**Oryza sativa Os06g0651200 protein (Os06g0651200) [A0A0N7KMI4]**

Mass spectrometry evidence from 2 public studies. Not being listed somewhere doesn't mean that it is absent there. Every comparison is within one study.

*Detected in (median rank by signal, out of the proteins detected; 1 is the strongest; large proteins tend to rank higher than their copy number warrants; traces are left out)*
  seed: #3200 of 6000 (1 study)

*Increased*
  leaves of two-week-old hydroponically grown rice plants; 150 mM NaCl (12 h) vs untreated: 3× (n=3)

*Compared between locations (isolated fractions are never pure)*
  Oryza sativa; seed vs leaf: quantified only in seed (n=3)